## EIF3A Eukaryotic translation initiation factor 3 subunit A, Canis lupus

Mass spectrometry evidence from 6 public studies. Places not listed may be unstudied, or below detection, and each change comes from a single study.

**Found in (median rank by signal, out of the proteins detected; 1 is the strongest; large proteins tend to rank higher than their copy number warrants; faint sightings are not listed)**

* mammary tumor: #150 of 2000 (1 study)
* MDCK cells (Canis lupus familiaris with Influenza A virus): #170 of 1300 (1 study)
* SI-6 cells (Canis lupus familiaris with Influenza A virus): #180 of 1300 (1 study)
* endothelial colony-forming cells: #660 of 7200 (1 study)

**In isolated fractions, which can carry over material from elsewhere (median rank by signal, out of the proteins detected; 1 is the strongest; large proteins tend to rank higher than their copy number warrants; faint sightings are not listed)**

* adipose-derived mesenchymal stem cells, culture medium: #210 of 770 (1 study)
* jejunum, mucus: #720 of 3500 (1 study)
* duodenum, mucus: #810 of 3300 (1 study)
* ileum, mucus: #800 of 3100 (1 study)
* distal colon, mucus: #950 of 3600 (1 study)

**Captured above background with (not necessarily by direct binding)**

* OSBP-TurboID vs wild-type cells without TurboID, in streptavidin pull-downs from canine MDCK cells stably expressing OSBP-TurboID-HA vs streptavidin pull-downs from wild-type canine MDCK cells without TurboID: 2.5-fold (n=3)